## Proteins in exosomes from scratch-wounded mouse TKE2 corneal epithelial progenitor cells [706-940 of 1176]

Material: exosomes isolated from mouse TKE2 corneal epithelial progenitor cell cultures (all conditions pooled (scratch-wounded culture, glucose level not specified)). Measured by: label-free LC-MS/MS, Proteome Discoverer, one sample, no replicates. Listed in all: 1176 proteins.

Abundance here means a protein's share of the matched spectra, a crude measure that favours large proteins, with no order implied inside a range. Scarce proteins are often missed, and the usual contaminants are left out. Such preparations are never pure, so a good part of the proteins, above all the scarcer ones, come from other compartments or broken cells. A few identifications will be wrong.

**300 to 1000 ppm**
Abhd14b (Putative protein-lysine deacylase ABHD14B): known location: cytoplasm and nucleus; Acsl3 (Fatty acid CoA ligase Acsl3): known location: mitochondrion and peroxisome; Actr1b (Beta-centractin): known location: cytoplasm and cytoskeleton; Adss2 (Adenylosuccinate synthetase isozyme 2): known location: cytoplasm and mitochondrion; Ahcyl2 (Putative adenosylhomocysteinase 3): known location: cytoplasm and microsome; Aimp1 (Aminoacyl tRNA synthase complex-interacting multifunctional protein 1): known location: nucleus and cytoplasm; Aldh6a1 (Methylmalonate-semialdehyde/malonate-semialdehyde dehydrogenase [acylating], mitochondrial): known location: mitochondrion; Anxa7 (Annexin A7); App (Amyloid-beta precursor protein): known location: cell membrane and membrane; Arhgef1 (Rho guanine nucleotide exchange factor 1): known location: cytoplasm and membrane; Arpc3 (Actin-related protein 2/3 complex subunit 3): known location: cytoplasm and cytoskeleton; Atp8a1 (Phospholipid-transporting ATPase IA): known location: cytoplasmic vesicle and secretory vesicle; Atxn10 (Ataxin-10): known location: cytoplasm and perinuclear region; Bax (Apoptosis regulator BAX): known location: mitochondrion and cytoplasm; Bcam (Basal cell adhesion molecule): known location: cell membrane; Capza1 (F-actin-capping protein subunit alpha-1): known location: cytoplasm and cytoskeleton; Capzb (F-actin-capping protein subunit beta): known location: cytoplasm and cytoskeleton; Cdc42bpb (Serine/threonine-protein kinase MRCK beta): known location: cytoplasm and cell membrane; Cog3 (Conserved oligomeric Golgi complex subunit 3): known location: Golgi.
Crk (Adapter molecule crk): known location: cytoplasm and cell membrane; Crmp1 (Dihydropyrimidinase-related protein 1): known location: cytoplasm and cytoskeleton; Csde1 (Cold shock domain-containing protein E1): known location: cytoplasm and stress granule; Dctn4 (Dynactin subunit 4): known location: cytoplasm and cytoskeleton; Dtx4 (E3 ubiquitin-protein ligase DTX4): known location: cytoplasm; Eif3h (Eukaryotic translation initiation factor 3 subunit H): known location: cytoplasm; Eif3i (Eukaryotic translation initiation factor 3 subunit I): known location: cytoplasm; Eif3m (Eukaryotic translation initiation factor 3 subunit M): known location: cytoplasm; Eif4g1 (Eukaryotic translation initiation factor 4 gamma 1): known location: cytoplasm and nucleus; Eif5a/Eif5a2 (Eukaryotic translation initiation factor 5A-1): known location: cytoplasm and nucleus; Ephb4 (Ephrin type-B receptor 4): known location: cell membrane; Eppk1 (Epiplakin): known location: cytoplasm and cytoskeleton; Eps8l2 (Epidermal growth factor receptor kinase substrate 8-like protein 2): known location: cytoplasm and cell projection; FAM120A (Constitutive coactivator of PPAR-gamma-like protein 1): known location: cytoplasm and cell membrane; Fam83f (Protein FAM83F): known location: cell membrane; Fgfbp1 (Fibroblast growth factor-binding protein 1): known location: secreted and extracellular space; Frmd8 (FERM domain-containing protein 8): known location: cytoplasm and cytosol; Gemin5 (Gem-associated protein 5): known location: nucleus and nucleoplasm; Gmppb (Mannose-1-phosphate guanylyltransferase catalytic subunit beta): known location: cytoplasm.
Golga7 (Golgin subfamily A member 7): known location: Golgi; Gpc1 (Glypican-1): known location: cell membrane and endosome; Gpx1 (Glutathione peroxidase 1): known location: cytoplasm and mitochondrion; Hdhd2 (Haloacid dehalogenase-like hydrolase domain-containing protein 2); Hmga2 (High mobility group protein HMGI-C): known location: nucleus; Hnrnpm (Heterogeneous nuclear ribonucleoprotein M): known location: nucleus; Hpcal1 (Hippocalcin-like protein 1): known location: membrane; Hspa4l (Heat shock 70 kDa protein 4L): known location: cytoplasm and nucleus; Igsf3 (Immunoglobulin superfamily member 3): known location: membrane; Il24 (Interleukin-24): known location: secreted; Ilf2 (Interleukin enhancer-binding factor 2): known location: nucleus and nucleolus; Ivd (Isovaleryl-CoA dehydrogenase, mitochondrial): known location: mitochondrion; Kif21a (Kinesin-like protein KIF21A): known location: cytoplasm and cytoskeleton; Lama5 (Laminin subunit alpha-5): known location: secreted and extracellular space; Lamc1 (Laminin subunit gamma-1): known location: secreted and extracellular space; Ldlr (Low-density lipoprotein receptor): known location: cell membrane and membrane; Lmna (Prelamin-A/C): known location: nucleus and nucleoplasm; Lypla1 (Acyl-protein thioesterase 1): known location: cytoplasm and cell membrane; Mcm7 (DNA replication licensing factor MCM7): known location: nucleus and chromosome.
Myo1e (Unconventional myosin-Ie): known location: cytoplasm and cell junction; Ncl (Nucleolin): known location: nucleus and nucleolus; Nmt1 (Glycylpeptide N-tetradecanoyltransferase 1): known location: cytoplasm and cytosol; Oxct1 (Succinyl-CoA:3-ketoacid coenzyme A transferase 1, mitochondrial): known location: mitochondrion; Pafah1b2 (Platelet-activating factor acetylhydrolase IB subunit alpha2): known location: cytoplasm; Pak2 (Serine/threonine-protein kinase PAK 2): known location: cytoplasm and nucleus; Pdha1 (Pyruvate dehydrogenase E1 component subunit alpha, somatic form, mitochondrial): known location: mitochondrion; Pdia6 (Protein disulfide-isomerase A6): known location: endoplasmic reticulum and cell membrane; Pgm2l1 (Glucose 1,6-bisphosphate synthase): known location: cytoplasm and cytosol; Phactr4 (Phosphatase and actin regulator 4): known location: cytoplasm and cell projection; Plcd3 (1-phosphatidylinositol 4,5-bisphosphate phosphodiesterase delta-3): known location: membrane and cytoplasm; Por (NADPH--cytochrome P450 reductase): known location: endoplasmic reticulum; Ppme1 (Protein phosphatase methylesterase 1); Ppp6r3 (Serine/threonine-protein phosphatase 6 regulatory subunit 3): known location: cytoplasm and nucleus; Prep (Prolyl endopeptidase): known location: cytoplasm; Prkaa1 (5'-AMP-activated protein kinase catalytic subunit alpha-1): known location: cytoplasm and nucleus; Prkar2b (cAMP-dependent protein kinase type II-beta regulatory subunit): known location: cytoplasm and cell membrane; Prkcsh (Glucosidase 2 subunit beta): known location: endoplasmic reticulum; Prpf19 (Pre-mRNA-processing factor 19): known location: nucleus and nucleoplasm.
Prpf8 (Pre-mRNA-processing-splicing factor 8): known location: nucleus; Psca (Prostate stem cell antigen): known location: cell membrane; Psma2 (Proteasome subunit alpha type-2): known location: cytoplasm and nucleus; Psma3 (Proteasome subunit alpha type-3): known location: cytoplasm and nucleus; Psma5 (Proteasome subunit alpha type-5): known location: cytoplasm and nucleus; Psma7 (Proteasome subunit alpha type-7): known location: cytoplasm and nucleus; Psmd4 (26S proteasome non-ATPase regulatory subunit 4); Psmd5 (26S proteasome non-ATPase regulatory subunit 5); Ptpn11 (Tyrosine-protein phosphatase non-receptor type 11): known location: cytoplasm; Rala (Ras-related protein Ral-A): known location: cell membrane and cleavage furrow; Rhod (Rho-related GTP-binding protein RhoD): known location: cell membrane and early endosome; Rpl13a (Large ribosomal subunit protein uL13): known location: cytoplasm; Rpl27a (Large ribosomal subunit protein uL15): known location: cytoplasm; Rpl30 (Large ribosomal subunit protein eL30): known location: cytoplasm; Rpl9 (Large ribosomal subunit protein uL6): known location: cytoplasm; Rps17 (Small ribosomal subunit protein eS17): known location: cytoplasm and nucleus; Rras2 (Ras-related protein R-Ras2): known location: cell membrane and Golgi; Sart3 (Spliceosome associated factor 3, U4/U6 recycling protein): known location: nucleus and nucleoplasm; Scamp1 (Secretory carrier-associated membrane protein 1): known location: Golgi and recycling endosome membrane.
Scamp3 (Secretory carrier-associated membrane protein 3): known location: membrane; Sec23b (Protein transport protein Sec23B): known location: cytoplasmic vesicle and copii-coated vesicle membrane; Slc23a2 (Solute carrier family 23 member 2): known location: cell membrane; Smc3 (Structural maintenance of chromosomes protein 3): known location: nucleus and chromosome; Srp68 (Signal recognition particle subunit SRP68): known location: cytoplasm and nucleus; Stx11 (Syntaxin-11): known location: membrane and Golgi; Syncrip (Heterogeneous nuclear ribonucleoprotein Q): known location: nucleus and nucleoplasm; Syt1 (Synaptotagmin-1): known location: cytoplasmic vesicle and secretory vesicle membrane; Tagln (Transgelin): known location: cytoplasm; Tll1 (Tolloid-like protein 1): known location: secreted; Tom1l2 (TOM1-like protein 2); Uba6 (Ubiquitin-like modifier-activating enzyme 6); Wars1 (Tryptophan--tRNA ligase, cytoplasmic): known location: cytoplasm; Washc4 (WASH complex subunit 4): known location: early endosome; Wdr48 (WD repeat-containing protein 48): known location: nucleus and cytoplasm; Xdh (Xanthine dehydrogenase/oxidase): known location: cytoplasm and peroxisome; Xpo5 (Exportin-5): known location: nucleus and cytoplasm; Ybx3 (Y-box-binding protein 3): known location: cytoplasm and nucleus.

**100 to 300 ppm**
Abat (4-aminobutyrate aminotransferase, mitochondrial): known location: mitochondrion; Ablim1 (Actin-binding LIM protein 1): known location: cytoplasm and cytoskeleton; Acat2 (Acetyl-CoA acetyltransferase, cytosolic): known location: cytoplasm and cytosol; Acp1 (Low molecular weight phosphotyrosine protein phosphatase): known location: cytoplasm; Agrn (Agrin): known location: synapse and cell membrane; Aldh18a1 (Delta-1-pyrroline-5-carboxylate synthase): known location: mitochondrion; Ap3b1 (AP-3 complex subunit beta-1): known location: cytoplasmic vesicle and clathrin-coated vesicle membrane; Apex1 (DNA repair nuclease/redox regulator APEX1): known location: nucleus and nucleolus; Arfgef2 (Brefeldin A-inhibited guanine nucleotide-exchange protein 2): known location: cytoplasm and membrane; Arl15 (ADP-ribosylation factor-like protein 15); Arl3 (ADP-ribosylation factor-like protein 3): known location: Golgi and cytoplasm; Arpc4 (Actin-related protein 2/3 complex subunit 4): known location: cytoplasm and cytoskeleton; Atp13a3 (Polyamine-transporting ATPase 13A3): known location: recycling endosome membrane and early endosome membrane; Atp2a2 (Sarcoplasmic/endoplasmic reticulum calcium ATPase 2): known location: endoplasmic reticulum and sarcoplasmic reticulum membrane; Atp6v1d (V-type proton ATPase subunit D): known location: membrane and cytoplasmic vesicle; Atp6v1e1 (V-type proton ATPase subunit E 1): known location: apical cell membrane and cytoplasmic vesicle; Bckdha (2-oxoisovalerate dehydrogenase subunit alpha, mitochondrial): known location: mitochondrion; Blmh (Bleomycin hydrolase): known location: cytoplasm and cytoplasmic granule; Brwd1 (Bromodomain and WD repeat-containing protein 1): known location: cytoplasm and nucleus; Capn2 (Calpain-2 catalytic subunit): known location: cytoplasm and cell membrane; Cmas (N-acylneuraminate cytidylyltransferase): known location: nucleus.
Cops2 (COP9 signalosome complex subunit 2): known location: cytoplasm and nucleus; Csnk1a1 (Casein kinase I isoform alpha): known location: cytoplasm and cytoskeleton; Csnk1g1 (Casein kinase I isoform gamma-1): known location: cytoplasm; Cttn (Src substrate cortactin): known location: cytoplasm and cytoskeleton; Dctn5 (Dynactin subunit 5): known location: cytoplasm and cytoskeleton; Ddah2 (Putative hydrolase DDAH2): known location: cytoplasm and mitochondrion; Ddx19a (ATP-dependent RNA helicase DDX19A): known location: cytoplasm and nucleus; Dync1i2 (Cytoplasmic dynein 1 intermediate chain 2): known location: cytoplasm and cytoskeleton; Dync1li2 (Cytoplasmic dynein 1 light intermediate chain 2): known location: cytoplasm and cytoskeleton; Ecm1 (Extracellular matrix protein 1): known location: secreted and extracellular space; Eif3f (Eukaryotic translation initiation factor 3 subunit F): known location: cytoplasm; Etf1 (Eukaryotic peptide chain release factor subunit 1): known location: cytoplasm; Farsa (Phenylalanine--tRNA ligase alpha subunit): known location: cytoplasm; Fermt1 (Fermitin family homolog 1): known location: cytoplasm and cytoskeleton; Fh (Fumarate hydratase, mitochondrial): known location: mitochondrion and cytoplasm; Gale (UDP-glucose 4-epimerase); Gba1 (Lysosomal acid glucosylceramidase): known location: lysosome; Gipc2 (PDZ domain-containing protein GIPC2): known location: cytoplasm; Gna15 (Guanine nucleotide-binding protein subunit alpha-15); Gnpnat1 (Glucosamine 6-phosphate N-acetyltransferase): known location: Golgi and endosome membrane; Gprc5b (G-protein coupled receptor family C group 5 member B): known location: cell membrane and cytoplasmic vesicle membrane.
Gsk3b (Glycogen synthase kinase-3 beta): known location: cytoplasm and nucleus; Hmgcs1 (Hydroxymethylglutaryl-CoA synthase, cytoplasmic): known location: cytoplasm; Hnrnpa1 (Heterogeneous nuclear ribonucleoprotein A1): known location: nucleus and cytoplasm; Hsd17b4 (Peroxisomal multifunctional enzyme type 2): known location: peroxisome; Hspe1 (10 kDa heat shock protein, mitochondrial): known location: mitochondrion; Igfbp2 (Insulin-like growth factor-binding protein 2): known location: secreted; Il6st (Interleukin-6 receptor subunit beta): known location: cell membrane; Impdh2 (Inosine-5'-monophosphate dehydrogenase 2): known location: cytoplasm and nucleus; Itm2b (Integral membrane protein 2B): known location: Golgi and cell membrane; Lancl2 (LanC-like protein 2): known location: nucleus and cytoplasm; Ldha (L-lactate dehydrogenase A chain): known location: cytoplasm; Lin7c (Protein lin-7 homolog C): known location: cell membrane and basolateral cell membrane; Lman1 (Protein ERGIC-53): known location: endoplasmic reticulum and Golgi; Lrrfip1 (Leucine-rich repeat flightless-interacting protein 1): known location: nucleus and cytoplasm; Mcm2 (DNA replication licensing factor MCM2): known location: nucleus and chromosome; Met (Hepatocyte growth factor receptor): known location: membrane; Mvb12b (Multivesicular body subunit 12B): known location: endosome and late endosome membrane; Napg (Gamma-soluble NSF attachment protein): known location: membrane and Golgi; Nploc4 (Nuclear protein localization protein 4 homolog): known location: cytoplasm and cytosol; Nrp1 (Neuropilin-1): known location: mitochondrion and cell membrane; Oat (Ornithine aminotransferase, mitochondrial): known location: mitochondrion.
Ogdh (2-oxoglutarate dehydrogenase complex component E1): known location: mitochondrion and nucleus; Pcsk1 (Neuroendocrine convertase 1): known location: cytoplasmic vesicle and secretory vesicle; Pgm2 (Phosphopentomutase): known location: cytoplasm and cytosol; Pitpna (Phosphatidylinositol transfer protein alpha isoform): known location: cytoplasm and nucleus; Plaa (Phospholipase A-2-activating protein): known location: nucleus and cytoplasm; Ppie (Peptidyl-prolyl cis-trans isomerase E): known location: nucleus; Ppp1r13l (RelA-associated inhibitor): known location: cytoplasm and nucleus; Ppp1r7 (Protein phosphatase 1 regulatory subunit 7): known location: nucleus; Ppp2r5e (Serine/threonine-protein phosphatase 2A 56 kDa regulatory subunit epsilon isoform): known location: cytoplasm; Prmt5 (Protein arginine N-methyltransferase 5): known location: cytoplasm and nucleus; Psap (Prosaposin): known location: secreted and lysosome; Psmd7 (26S proteasome non-ATPase regulatory subunit 7); Ptpn23 (Tyrosine-protein phosphatase non-receptor type 23): known location: nucleus and cytoplasm; Ptpn6 (Tyrosine-protein phosphatase non-receptor type 6): known location: cytoplasm and nucleus; Ptpra (Receptor-type tyrosine-protein phosphatase alpha): known location: cell membrane and cell junction; Pxn (Paxillin): known location: cytoplasm and cytoskeleton; Qdpr (Dihydropteridine reductase); Rab27a (Ras-related protein Rab-27A): known location: membrane and melanosome; Rab3c (Ras-related protein Rab-3C): known location: cell membrane; Rabggta (Geranylgeranyl transferase type-2 subunit alpha); Racgap1 (Rac GTPase-activating protein 1): known location: nucleus and cytoplasm.
Rap1b (Ras-related protein Rap-1b): known location: cell membrane and cytoplasm; Rasa4 (Ras GTPase-activating protein 4): known location: cytoplasm and cytosol; Rbbp4 (Histone-binding protein RBBP4): known location: nucleus and chromosome; Rock2 (Rho-associated protein kinase 2): known location: cytoplasm and cell membrane; Rpl10 (Large ribosomal subunit protein uL16): known location: cytoplasm; Rpl18a (Large ribosomal subunit protein eL20): known location: cytoplasm; Rpl32 (Large ribosomal subunit protein eL32): known location: cytoplasm; Rps13 (Small ribosomal subunit protein uS15): known location: cytoplasm and nucleus; S100a11 (Protein S100-A11): known location: cytoplasm and nucleus; Sar1a (Small COPII coat GTPase SAR1A): known location: endoplasmic reticulum and Golgi; Sarg (Specifically androgen-regulated gene protein): known location: cytoplasm; Shc1 (SHC-transforming protein 1): known location: cytoplasm and cell junction; Slc12a2 (Solute carrier family 12 member 2): known location: basolateral cell membrane; Slc1a5 (Neutral amino acid transporter B(0)): known location: cell membrane and melanosome; Slc25a3 (Solute carrier family 25 member 3): known location: mitochondrion; Slc39a10 (Zinc transporter ZIP10): known location: cell membrane and apical cell membrane; Slc7a6 (Y+L amino acid transporter 2): known location: cell membrane; Sntb2 (Beta-2-syntrophin): known location: membrane and cytoplasmic vesicle; Snx3 (Sorting nexin-3): known location: early endosome and cytoplasmic vesicle; Snx6 (Sorting nexin-6): known location: early endosome membrane and cytoplasmic vesicle; Sqstm1 (Sequestosome-1): known location: cytoplasmic vesicle and autophagosome.
Steap3 (Metalloreductase STEAP3): known location: endosome membrane; Strap (Serine-threonine kinase receptor-associated protein): known location: cytoplasm and nucleus; Sucla2 (Succinate--CoA ligase [ADP-forming] subunit beta, mitochondrial): known location: mitochondrion; Synj1 (Synaptojanin-1): known location: cytoplasm and perinuclear region; Taok1 (Serine/threonine-protein kinase TAO1): known location: cytoplasm; Tgm2 (Protein-glutamine gamma-glutamyltransferase 2): known location: cytoplasm and cytosol; Tkfc (Triokinase/FMN cyclase); Tm9sf2 (Transmembrane 9 superfamily member 2): known location: endosome membrane and Golgi; Tmem51 (Transmembrane protein 51): known location: membrane; Trim28 (Transcription intermediary factor 1-beta): known location: nucleus; Ube2v1 (Ubiquitin-conjugating enzyme E2 variant 1): known location: nucleus; Ube3a (Ubiquitin-protein ligase E3A): known location: cytoplasm and nucleus; Uchl3 (Ubiquitin carboxyl-terminal hydrolase isozyme L3): known location: cytoplasm; Vamp8 (Vesicle-associated membrane protein 8): known location: lysosome and late endosome membrane; Vwa2 (von Willebrand factor A domain-containing protein 2): known location: secreted; Xpnpep1 (Xaa-Pro aminopeptidase 1): known location: cytoplasm and cytosol; Ykt6 (Synaptobrevin homolog YKT6): known location: cytoplasm and cytosol.